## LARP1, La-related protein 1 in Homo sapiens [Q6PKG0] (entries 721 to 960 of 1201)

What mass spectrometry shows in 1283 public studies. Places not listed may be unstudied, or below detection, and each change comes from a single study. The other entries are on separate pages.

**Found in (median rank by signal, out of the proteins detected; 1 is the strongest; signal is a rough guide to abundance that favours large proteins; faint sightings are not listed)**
- pheochromocytoma cells	#2300 of 3600 (1 study)
- platelets	#2200 of 3300 (2 studies, 2000 to 2400)
- placental villi	#2200 of 3200 (1 study)
- parietal cortex	#2400 of 3700 (1 study)
- skin organoid epidermis	#3300 of 7100 (1 study)
- CD4+ CAR-T cells	#2900 of 5100 (1 study)
- pelvis bone marrow	#3000 of 5500 (1 study)
- LGG275 astrocytoma cells	#3000 of 5300 (1 study)
- jejunal mucosa	#3300 of 6400 (1 study)
- ileum	#2500 of 3500 (1 study)
- blood neutrophils	#2800 of 4500 (3 studies, 1400 to 3100)
- endometrium	#2600 of 4000 (1 study)
- left ventricle	#3000 of 5000 (5 studies, 2200 to 3600)
- occipital cortex	#2600 of 3800 (1 study)
- cultured adipocytes	#3300 of 6000 (1 study)
- thoracic aorta	#3600 of 6800 (1 study)
- intestinal organoid monolayers (Homo sapiens with microbial community)	#3500 of 6300 (1 study)
- sperm	#3200 of 5000 (3 studies, 2000 to 4700)
- heart	#2900 of 4200 (1 study)
- bile duct	#3100 of 4600 (1 study)
- anterior lens capsule	#3300 of 5500 (1 study)
- jejunal enterocytes	#3600 of 6200 (1 study)
- blastocyst	#3800 of 5800 (1 study)

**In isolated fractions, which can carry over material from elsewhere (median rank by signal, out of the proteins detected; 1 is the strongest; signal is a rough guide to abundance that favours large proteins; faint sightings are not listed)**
- HEK293T cells, microsomes	#140 of 6400 (1 study)
- KU812 cells, RNA-binding proteome	#68 of 1400 (1 study)
- fibroblasts, organelles	#180 of 6700 (1 study)
- fibroblasts, organelles (Homo sapiens with Murine respirovirus)	#190 of 6700 (1 study)
- HEK293 cells, polysome fractions 11-20	#110 of 2300 (1 study)
- BLaER1 cells, chromatin	#170 of 4800 (1 study)
- HEK293 cells, polysome fractions 9-10	#140 of 2900 (1 study)
- Huh7 cells, cytoplasm	#310 of 5700 (1 study)
- fibroblasts, ribosomes	#82 of 400 (1 study)
- virions (Zaire ebolavirus with Homo sapiens)	#250 of 3300 (1 study)
- Expi293F cells, ribosomes	#92 of 410 (1 study)
- Huh7 cells, polysomes (Homo sapiens with Poliovirus)	#180 of 990 (1 study)
- Huh7 cells, polysomes (Homo sapiens with Zika virus)	#170 of 960 (1 study)
- K562 cells, NP-40-soluble fraction	#420 of 5400 (1 study)
- Huh7 cells, polysomes	#180 of 990 (1 study)
- Huh7 cells, polysomes (Homo sapiens with Dengue virus)	#190 of 880 (1 study)
- mammary epithelial cells, ribosomes	#210 of 880 (1 study)
- HEK293F cells, sucrose cushion pellet	#330 of 2000 (1 study)
- fibroblasts, cytosol	#570 of 6100 (1 study)
- fibroblasts, cytosol (Homo sapiens with Murine respirovirus)	#580 of 5900 (1 study)
- U2OS cells, microtubule-enriched residue	#420 of 2800 (1 study)
- HEK293T cells, FUS droplets	#380 of 2400 (1 study)
- iPSC-derived motor neurons, synaptosomes	#480 of 3300 (1 study)
- fibroblasts, nucleus (Homo sapiens with Murine respirovirus)	#690 of 6600 (1 study)
- HEK293T cells, extracellular vesicles	#560 of 4200 (1 study)
- fibroblasts, nucleus	#720 of 6600 (1 study)
- SK-BR-3 cells, membranes	#460 of 2500 (1 study)
- RPE1 cells, chromatin	#640 of 4600 (1 study)
- HEK293F cells, cytoplasm	#720 of 5700 (1 study)
- LS1034 cells, culture medium	#730 of 5700 (1 study)
- pancreatic cancer cell lines, culture medium	#630 of 4100 (1 study)
- rhabdomyosarcoma cells, membranes	#660 of 4500 (1 study)
- colorectal cancer cell lines, culture medium	#650 of 4100 (1 study)
- glioblastoma cells, mitochondria-associated membranes	#890 of 7500 (1 study)
- HEK293 cells, soluble fraction	#690 of 4300 (1 study)
- H1299 cells, nuclear inclusions	#620 of 3300 (1 study)
- MDA-MB-231 cells, sheddome supernatant	#490 of 2100 (1 study)
- HEK293 cells, Sarkosyl-soluble fraction	#640 of 3300 (1 study)
- HEK293 cells, cytosol	#650 of 3500 (1 study)
- cerebral cortex, synaptoneurosomes	#820 of 5400 (1 study)
- PC-3 cells, membranes	#780 of 4600 (1 study)
- lung cancer cell lines, culture medium	#760 of 4100 (1 study)
- cancer-associated fibroblasts, culture medium	#780 of 4100 (1 study)
- foreskin fibroblasts, cytoplasm	#980 of 5900 (1 study)
- HBEC34-KT cells, culture medium	#920 of 5000 (1 study)
- C-33 A cells, cytoplasm	#620 of 2300 (1 study)
- MEG-01 cells, secretome	#640 of 2300 (1 study)
- Jurkat cells, extracellular vesicles	#920 of 4600 (1 study)
- HEK293 cells, nucleoplasm	#870 of 4000 (1 study)
- angular gyrus, sarkosyl-insoluble fraction	#1200 of 7500 (1 study)
- HEK293 cells, exported nanoparticle-condensate complexes	#720 of 2500 (1 study)
- Huh7 cells, nucleus	#980 of 4200 (1 study)
- retinal pigment epithelium, mitochondria-enriched fraction	#1000 of 4100 (1 study)
- L363 cells, cell surface	#880 of 3000 (1 study)
- engineered vascular tissue, ECM-enriched extract (guanidine)	#1400 of 7800 (1 study)
- BEAS-2B cells, cytoplasm	#1000 of 3800 (1 study)
- ASC52telo cells, extracellular vesicles	#1000 of 3700 (1 study)
- plasma cells, cell surface	#1000 of 3500 (1 study)
- IMR-90 cells, insoluble fraction	#1500 of 7300 (1 study)
- metastatic melanoma tissue, extracellular vesicles	#1400 of 6000 (1 study)
- kidney organoids, cellular fraction	#1200 of 4100 (1 study)
- HEK293 cells, chromatin	#1300 of 4500 (1 study)
- A549 cells, early endosomes (Homo sapiens with Influenza A virus)	#1700 of 7400 (1 study)
- brain white matter, myelin	#1400 of 4600 (1 study)
- LAPC-4 cells, extracellular vesicles	#1500 of 5600 (1 study)
- HEK293 cells, mitochondria	#1800 of 7000 (2 studies, 1500 to 2000)
- A549 cells, late endosomes (Homo sapiens with Influenza A virus)	#2000 of 7200 (1 study)
- engineered vascular tissue, soluble extract	#2400 of 8100 (1 study)

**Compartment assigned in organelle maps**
- high-density nucleosol, including ribosome	HCC827 cells, MCF7 cells, NCI-H322 cells, U251 cells

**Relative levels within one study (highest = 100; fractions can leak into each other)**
- pleura cancer cell lines 100, thyroid cancer cells 88, haematopoietic and lymphoid cancer cell lines 74, stomach cancer cell lines 71, down to prostate cancer cell lines 39
- SK-BR-3 cells 100, BT-549 cells 87, LCC2 cells 79, MCF7 cells 78, down to HCC70 cells 57
- liver sinusoidal endothelial cells 100, hepatic stellate cells 81, hepatocytes 38, Kupffer cells 27
- BV-173 cells cell surface 100, BEL-1 cells cell surface 72, SEM cells cell surface 69, REH cells cell surface 62, down to EBV B lymphoblastoid cells cell surface 34
- UT-7 cells 100, PLB-985 cells 93, SKM-1 cells 73, HEL92.1.7 cells 69, down to KG-1 cells 27
- TT cells 100, SU.86.86 cells 60, COR-L24 cells 59, KYSE-270 cells 27
- SK-BR-3 cells membranes 100, PNT2 cells membranes 26
- fractions of trophectoderm stem cells: whole 100, nanovesicles 75, extracellular vesicles 33
- adipocytes 100, white adipose tissue 50, stromal vascular fraction 39
- HLE cells 100, HLF cells 87, SNU-182 cells 79, HuH-1 cells 77, down to Hep3B cells 44
- HLE cells 100, HLF cells 86, PH5CM-LTb1 cells 81, SNU-182 cells 79, down to Hep3B cells 44
- OVSAHO cells 100, ES-2 cells 84, JHOC-5 cells 76, A2780 cells 71, down to NIH:OVCAR-3 cells 47
- bone marrow reticulocytes 100, reticulocytes 28
- fractions of neural stem cells: cytosol 100, whole 83, nucleus 38
- MCF10A cells 100, BT-549 cells 92, MDA-MB-231 cells 50
- fractions of HEK293T cells: microsomes 100, whole 33, REEP5-positive ER membrane vesicles 32
- fractions of HEK293T cells: microsomes 100, SEC61b-positive ER membrane vesicles 40, whole 27
- fractions of MDA-MB-231 cells: blebbisomes 100, motile vesicles 56, small extracellular vesicles 42, large extracellular vesicles 35

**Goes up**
- riboflavin-deficient vs 1 µM riboflavin medium, 144 h — human A375 melanoma cells — 1.6x (n=5)
- EBV infection (2 days) vs uninfected — primary B cells isolated from human peripheral blood and cultured — 2.3x (n=3)
- EBV infection (4 days) vs uninfected — primary B cells isolated from human peripheral blood and cultured — 2.6x (n=3)
- EBV infection (7 days) vs uninfected — primary B cells isolated from human peripheral blood and cultured — 2.2x (n=3)
- EBV infection (14 days) vs uninfected — primary B cells isolated from human peripheral blood and cultured — 2x (n=3)
- EBV infection (28 days) vs uninfected — primary B cells isolated from human peripheral blood and cultured — 1.9x (n=3)
- bone marrow (immature) reticulocytes vs circulating reticulocytes — human bone marrow reticulocytes vs human circulating reticulocytes isolated from peripheral blood — 3.4x (n=4)
- SARS-CoV-2 infection (24 h) vs mock — human Calu-3 cells — 1.3x (n=3)
- 48 h after BCR stimulation vs before stimulation — primary chronic lymphocytic leukemia B cells from peripheral blood of patients, cultured ex vivo — 2.7x (n=6)
- 96 h after BCR stimulation vs before stimulation — primary chronic lymphocytic leukemia B cells from peripheral blood of patients, cultured ex vivo — 3.9x (n=6)
- colon tumour vs non-tumour mucosa — extracellular vesicles isolated from the interstitium of human colon tissue — 2.6x (n=10)
- colorectal cancer tumor vs adjacent normal tissue — colon tissue from colorectal cancer patients — 3.7x (n=45)
- iPSC 201B7 vs parental dermal fibroblasts — human induced pluripotent stem cells 201B7 vs human dermal fibroblasts HDF1388 in culture — 2.2x (n=3)
- lesional psoriasis skin vs healthy control skin — laser-microdissected inner epidermis (excluding stratum corneum) of human skin biopsies — 1.7x (n=8)
- chronic BRAF-inhibitor resistant vs parental, both DMSO-treated — human K029A melanoma cells — 1.4x (n=3)
- hepatocellular carcinoma tumor vs adjacent non-tumor tissue — liver tissue from patients with hepatocellular carcinoma — 3.1x (n=124)
- hepatocellular carcinoma tumor vs matched adjacent non-tumor tissue — liver tissue of hepatocellular carcinoma patients — 2.2x (n=8)
- hepatocellular carcinoma tumor vs adjacent non-tumorous liver — immune cell-depleted cell pellets (tumor, hepatocyte and stromal cells) from liver tissue of patients with hepatocellular carcinoma — 1.5x (n=29)
- CL1-5 cell line vs CL1-0 cell line — membrane proteins from human lung adenocarcinoma cell lines — 1.5x (n=3)
- classical Hodgkin lymphoma cells vs small lymphocytic lymphoma cells — laser-microdissected cells from FFPE lymph node tissue of a patient with composite lymphoma — 2.2x (n=4, technical repeats)
- stimulation (anti-CD3/CD28, IL-12, IL-18, 18 h) vs IL-2 only — IL-2 expanded human MAIT cells isolated from blood and cultured — 1.7x (n=4)
- TNF plus cycloheximide (24 h) vs before treatment — culture supernatant of human THP-1 cells — 2.8x (n=4)

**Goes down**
- prototypic OROV BeAn infection vs mock — brain organoids derived from human induced pluripotent stem cells — 1.5x (n=3)
- novel reassortant OROV infection vs mock — brain organoids derived from human induced pluripotent stem cells — 1.6x (n=3)
- TWS119 (7 µmol/L) vs DMSO — chronically stimulated human primary CD8+ T cells expanded in culture — 2.3x (n=3)
- day 25 vs day 0 of differentiation — human cerebral organoids derived from stem cells — 1.5x (n=4)
- day 43 vs day 0 of differentiation — human cerebral organoids derived from stem cells — 1.4x (n=4)
- day 70 vs day 0 of differentiation — human cerebral organoids derived from stem cells — 1.4x (n=4)
- day 120 vs day 0 of differentiation — human cerebral organoids derived from stem cells — 1.5x (n=4)
- cortical organoids (IDMA medium) vs undifferentiated iPSCs — 10-week cortical organoids differentiated from human induced pluripotent stem cells vs human induced pluripotent stem cells (UCLiOO017-A-1 line) — 1.9x (n=3)
- cortical organoids (BrainPhys medium) vs undifferentiated iPSCs — 10-week cortical organoids differentiated from human induced pluripotent stem cells vs human induced pluripotent stem cells (UCLiOO017-A-1 line) — 2.6x (n=3)
- FBL knockdown vs scrambled control, 96 h — cultured human cells — 1.4x (n=3)
- 60 days of differentiation vs undifferentiated stem cells — human neocortex-derived neuroepithelial stem cell cultures — 1.7x (n=3)
- 90 days of differentiation vs undifferentiated stem cells — human neocortex-derived neuroepithelial stem cell cultures — 1.7x (n=3)
- 120 days of differentiation vs undifferentiated stem cells — human neocortex-derived neuroepithelial stem cell cultures — 1.8x (n=2)
- embryoid bodies vs iPSCs — embryoid bodies differentiated from human hi12 iPSCs vs human hi12 induced pluripotent stem cells — 1.6x (n=3)
- HSV-1 RF (3 h) vs mock — nuclear fraction of primary human foreskin fibroblasts — 1.8x (n=3)
- 5 µM FRB44 vs untreated — patient-derived GNS166 glioma stem cells cultured as adherent neural stem cell cultures — 1.5x (n=4)
- 5 µM FRB56 vs untreated — patient-derived GNS166 glioma stem cells cultured as adherent neural stem cell cultures — 1.5x (n=4)
- CSC-enriched spheroids in serum-free 3D culture vs adherent parental cells in serum-containing medium — human HCT116 colorectal cancer cells — 2.1x (n=3)
- cysteine-free medium vs complete medium (24 h) — human HEK293T cells — 2.1x (n=4)
- MG132 vs DMSO in cysteine-free medium — human HEK293T cells — 1.5x (n=4)
- day 12 of hepatogenic differentiation vs day 0 undifferentiated — human induced pluripotent stem cells undergoing hepatogenic differentiation — 2.3x (n=4)
- day 12 of HC3X differentiation vs day 0 undifferentiated — human induced pluripotent stem cells undergoing hepatogenic differentiation — 2.6x (n=4)
- day 20 of HC3X differentiation vs day 0 undifferentiated — human induced pluripotent stem cells undergoing hepatogenic differentiation — 4.2x (n=4)
- poliovirus (3 h) vs mock — polysomes isolated from human Huh7 cells — 2x (n=3)
- day 7 vs day 0 of differentiation — human imBMEP-A immortalized bone marrow erythroid progenitor cells — 3.1x (n=8)
- induced hepatocytes vs iPSCs, both control — induced hepatocytes differentiated from human iPSCs in culture vs human induced pluripotent stem cells — 1.9x (n=5)
- differentiation time point 10 vs time point 1 — human iPSC-derived NGN2-induced glutamatergic neurons — 2.6x (n=2)
- day 2 vs day 0 of neuronal differentiation — H9 human embryonic stem cells differentiating into induced neurons by NGN2 induction — 1.5x (n=2)
- day 4 vs day 0 of neuronal differentiation — H9 human embryonic stem cells differentiating into induced neurons by NGN2 induction — 1.7x (n=2)
- day 6 vs day 0 of neuronal differentiation — H9 human embryonic stem cells differentiating into induced neurons by NGN2 induction — 1.8x (n=2)
- day 8 vs day 0 of neuronal differentiation — H9 human embryonic stem cells differentiating into induced neurons by NGN2 induction — 1.6x (n=2); this study has 2 more such comparisons
- 9 days of differentiation vs undifferentiated iPSCs — human iPSC-derived NGN2-induced glial-free excitatory neurons (igNeurons) differentiated from iPSCs — 1.6x (n=3)
- day 7 of neuronal induction vs undifferentiated iPSCs — human iPSC-derived cells carrying doxycycline-inducible NGN2, cultured feeder-free — 1.8x (n=3)
- day 14 of neuronal induction vs undifferentiated iPSCs — human iPSC-derived cells carrying doxycycline-inducible NGN2, cultured feeder-free — 2x (n=3)
- day 60 vs day 5 of maturation, cTnC D65A mutant — human iPSC-derived cardiomyocytes — 8.3x (n=3)
- day 17 of differentiation vs day 0 — human induced pluripotent stem cells differentiated into keratinocytes in culture — 2.3x (n=5)
- day 3 of neuronal differentiation vs undifferentiated iPSCs — human KOLF2.1J iPSCs differentiated into neurons in culture — 1.5x (n=5)
- day 7 of neuronal differentiation vs undifferentiated iPSCs — human KOLF2.1J iPSCs differentiated into neurons in culture — 2.2x (n=5)
- day 10 of neuronal differentiation vs undifferentiated iPSCs — human KOLF2.1J iPSCs differentiated into neurons in culture — 1.6x (n=5)
- day 5 vs day 0 of doxycycline-induced NGN3 differentiation — human NGN3-inducible iPSC-derived neurons (NGN3m line) differentiated in culture — 1.9x (n=3)
- day 7 of differentiation vs day 0 iPSCs — human Ff-I01 iPSCs differentiated into hepatocyte-like cells in 2D culture — 2.7x (n=3)
- day 9 of differentiation vs day 0 iPSCs — human Ff-I01 iPSCs differentiated into hepatocyte-like cells in 2D culture — 1.9x (n=3)
- day 11 of differentiation vs day 0 iPSCs — human Ff-I01 iPSCs differentiated into hepatocyte-like cells in 2D culture — 1.6x (n=3)
- day 13 of differentiation vs day 0 iPSCs — human Ff-I01 iPSCs differentiated into hepatocyte-like cells in 2D culture — 1.6x (n=3); this study has 2 more such comparisons
- apical-out suspension culture vs Matrigel culture, both in differentiation medium for 6 days — human jejunal enteroids derived from adult stem cells — 2.3x (n=4)
- differentiation day 1 (24 h) vs proliferating myoblasts (day -1) — immortalized human KM155C25 skeletal muscle satellite cells — 1.4x (n=3)
- 10 nM R1881 vs ethanol vehicle — human LNCaP cells grown in charcoal-stripped serum medium — 1.6x (n=3)
- STARD7 shRNA knockdown vs control shRNA — human MCF7 breast cancer cells — 2.7x (n=3)
- palbociclib (7 days) vs DMSO, in serum-containing medium — human MDA-MB-231 breast cancer cells — 1.4x (n=2)
- MDA-MB-231 triple-negative breast cancer cells vs non-tumorigenic MCF-10A cells — human MDA-MB-231 breast cancer cells vs human MCF-10A breast epithelial cells — 1.9x (n=9)
- 100 nM crenolanib vs DMSO control — human MOLM-14 acute myeloid leukemia cells — 1.3x (n=3)
- differentiation medium vs proliferation medium — immortalized human skeletal muscle cells (7304.1 line) in differentiation medium vs immortalized human skeletal muscle cells (7304.1 line) in proliferation medium — 2.3x (n=3)
- day 21 neural stem cells vs day 0 iPSCs — 3D neural stem cell spheroids derived from human SBAD2 iPSCs by neural induction vs human SBAD2 induced pluripotent stem cells — 2.1x (n=5)
- pancreatoblastoma vs normal — formalin-fixed paraffin-embedded pancreas tissue from people — 1.8x (n=9)
- pancreatic ductal adenocarcinoma vs normal — formalin-fixed paraffin-embedded pancreas tissue from people — 2.8x (n=9)
- 500 nM brequinar (7 days) vs DMSO — human PaTu-8902 pancreatic cancer cells — 1.4x (n=3)
- 5 uM brequinar (7 days) vs DMSO — human PaTu-8902 pancreatic cancer cells — 1.6x (n=3)
- PC3 prostate cancer cells vs benign RWPE-1 cells, both in MEM — human PC3 prostate cancer cells vs human RWPE-1 benign prostate epithelial cells — 1.6x (n=3)
- day 3 vs day 0 of neuronal induction, 2D culture — human ReNcell neural stem cells differentiated into neurons — 1.5x (n=2)
- day 8 vs day 0 of neuronal induction, 2D culture — human ReNcell neural stem cells differentiated into neurons — 1.5x (n=2)
- day 18 vs day 0 of neuronal induction, 2D culture — human ReNcell neural stem cells differentiated into neurons — 1.5x (n=2)
- day 3 vs day 0 of neuronal induction, 3D culture — human ReNcell neural stem cells differentiated into neurons — 1.4x (n=2); this study has 2 more such comparisons
- retinoic acid (7 days) vs vehicle — human SH-SY5Y neuroblastoma cells — 1.8x (n=3)
- ST8Sia2 siRNA silencing vs transfection reagent alone, both infected with T. cruzi — human SH-SY5Y neuroblastoma cells infected with Trypanosoma cruzi — quantified only in control (n=3)
- oxaliplatin vs untreated, both with OGT knockdown — human SW620 colorectal cancer cells — 3.6x (n=3)
- PMA-differentiated M0 macrophages vs undifferentiated THP-1 monocytes — PMA-differentiated human THP-1 macrophages vs human THP-1 cells — 2.1x (n=3)
- aging vs control — human WI-38 fibroblast cells — 1.4x

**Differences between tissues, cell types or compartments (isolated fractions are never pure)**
- primary adipocytes vs stromal vascular fraction — Homo sapiens — 2.5x higher (n=7)
- immune-enriched vs tumor-enriched cellular neighborhood — archival FFPE triple-negative breast cancer tissue, laser-microdissected cellular neighborhoods — 1.9x lower (n=4)
- nucleus vs cytosol, resting cells — Homo sapiens CD4+ T cells — 2.3x lower (n=3)
- membrane/organelle fraction vs cytosol, resting cells — Homo sapiens CD4+ T cells — 2.3x lower (n=3)
- nuclear vs cytoplasmic fraction, mock-infected — Homo sapiens foreskin fibroblasts — 1.7x lower (n=3)
- HCT116 vs HCT15 cells, both with BSA vehicle — Homo sapiens — 1.6x lower (n=6)
- nuclear fraction vs cytoplasmic fraction — Homo sapiens HEK293F cells — 3.2x lower (n=4)
- microsomes vs cell lysate — human HEK293T cells expressing cleavable epitope-tagged REEP5 — 2.9x higher (n=3)
- microsomes vs cell lysate — human HEK293T cells expressing cleavable epitope-tagged SEC61b — 3.5x higher (n=3)
- HLE cells vs PH5CH hepatocytes — Homo sapiens — 1.6x higher (n=3)
- 30,000 g pellet vs 10,000 g pellet — extracellular vesicles from conditioned medium of human Jurkat cells — 1.6x lower (n=3)
- 100,000 g pellet vs 10,000 g pellet — extracellular vesicles from conditioned medium of human Jurkat cells — 1.7x lower (n=3)
- KURAMOCHI vs OVSAHO cells — Homo sapiens — 1.6x lower (n=6)
- liver sinusoidal endothelial cells vs hepatocytes — Homo sapiens — 2.4x higher (n=3)
- nucleus vs whole cell input — human neural stem cells — 2.2x lower (n=4)
- nucleus vs cytosol — human neural stem cells — 2.6x lower (n=4)
- islets vs exocrine tissue, non-pregnant — Homo sapiens — 1.7x lower (n=6)
- extracellular vesicles vs whole cell lysate — Homo sapiens trophectoderm stem cells — 2.8x lower (n=6)

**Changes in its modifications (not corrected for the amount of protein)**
- K805 ubiquitination (GlyGly-Lys) (Q6PKG0): SARS-CoV-2 infection (24 h) vs mock — human A549-ACE2 cells — 2.6x lower (n=4)
- K805 acetylation (Q6PKG0): KANSL2 knockout vs wild type — human JJN3 multiple myeloma cells — 1.7x lower (n=4)
- K930 acetylation (Q6PKG0): HDAC3 knockout with catalytically inactive HDAC3 vs wild type — human HAP1 cells — 1.5x lower (n=3)
- S1040 phosphorylation (Q6PKG0): advanced heart failure vs non-failing control — left ventricle myocardium of adult humans — 7.7x lower (n=8)
- S1040 phosphorylation (Q6PKG0): activation for 18 h vs unstimulated — human Jurkat T cells — 3.3x higher (n=3)
- S1040 phosphorylation (Q6PKG0): vvDD-IL2 vaccinia virus infection vs mock — human PANC-1 pancreatic carcinoma cells — 1.4x lower (n=4)
- S1040 phosphorylation (Q6PKG0): DYRK1B-SFB overexpression (doxycycline, 36 h) vs DYRK1B control line — human RPE1 epithelial cells — 1.7x higher (n=2)
- S1040 phosphorylation (Q6PKG0): 8 days vs 0 min of differentiation — human pluripotent stem cells differentiating into cerebral organoids — 1.5x higher (n=4)
- S1040 phosphorylation (Q6PKG0): LB-100 (4 µM, 12 h) vs untreated — human SW-480 colorectal adenocarcinoma cells — 5.4x higher (n=4)
- S1056 phosphorylation (Q6PKG0): MRTX1257 (24 h) vs DMSO — human NCI-H358 lung cancer cells — 2.7x lower (n=4)
- S1056 phosphorylation (Q6PKG0): 10% serum (10 min) vs untreated — human HaCaT cells — 100x higher (n=4)
- S1056 phosphorylation (Q6PKG0): 10% serum (10 min) vs untreated — human HepG2 cells — 2.3x higher (n=4)
- S1056 phosphorylation (Q6PKG0): MRTX1257 (24 h) vs DMSO — human MIA PaCa-2 pancreatic cancer cells — 1.7x lower (n=4)
- S1056 phosphorylation (Q6PKG0): 10% serum (10 min) vs untreated — human ML-1 cells — 2.4x higher (n=4)
- S1056 phosphorylation (Q6PKG0): copanlisib (24 h) vs vehicle control (24 h) — human pancreatic ductal adenocarcinoma cells — 1.9x higher (n=3)
- S1056 phosphorylation (Q6PKG0): copanlisib plus subasumstat (24 h) vs vehicle control (24 h) — human pancreatic ductal adenocarcinoma cells — 1.9x higher (n=3)
- S1056 phosphorylation (Q6PKG0): okadaic acid vs untreated — human retinal pigment epithelial cells — 1.8x higher (n=3)
- S1056 phosphorylation (Q6PKG0): MRTX1257 (24 h) vs DMSO — human SW837 colorectal cancer cells — 1.6x lower (n=4)
- S1058 phosphorylation (Q6PKG0): DYRK1A(WT)-SFB overexpression vs parental — human RPE-1 retinal pigment epithelial cells — 1.5x lower (n=4)
- S1058 phosphorylation (Q6PKG0): kinase-dead DYRK1A(K188R)-SFB vs wild-type DYRK1A-SFB overexpression — human RPE-1 retinal pigment epithelial cells — 2.3x higher (n=4)
- S1089 phosphorylation (Q6PKG0): 10% serum (10 min) vs untreated — human cardiac myocytes (HCM) in culture — 2.5x higher (n=4)
- S1089 phosphorylation (Q6PKG0): 10% serum (10 min) vs untreated — human ML-1 cells — 8.4x higher (n=4)
- S1089 phosphorylation (Q6PKG0): okadaic acid vs untreated — human retinal pigment epithelial cells — 3.5x higher (n=3)